== Developmental protein SEPALLATA 1 (SEP1) in Arabidopsis thaliana [P29382] ==

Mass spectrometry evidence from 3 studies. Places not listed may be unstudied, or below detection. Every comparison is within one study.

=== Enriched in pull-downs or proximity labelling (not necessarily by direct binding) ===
SPL-GFP anti-GFP pull-down vs input, in anti-GFP pull-downs from nuclear extracts of induced inflorescences of Arabidopsis thaliana pSPL:SPL-GFP pAP1:AP1-GR ap1 cal plants at 9 days after induction vs nuclear extracts of induced inflorescences of Arabidopsis thaliana pSPL:SPL-GFP pAP1:AP1-GR ap1 cal plants at 9 days after induction: 5.3-fold (n=4)
FUL-GFP pull-down vs control anti-GFP IP without FUL-GFP, in anti-GFP immunoprecipitates from nuclei of stage 12-16 pistils of Arabidopsis thaliana: quantified only in Pistil FUL-GFP IP (n=3)
AP1 pull-down vs YFP alone, in GFP-trap pull-downs from nuclei of Arabidopsis thaliana shoot tissue: 54-fold (n=3)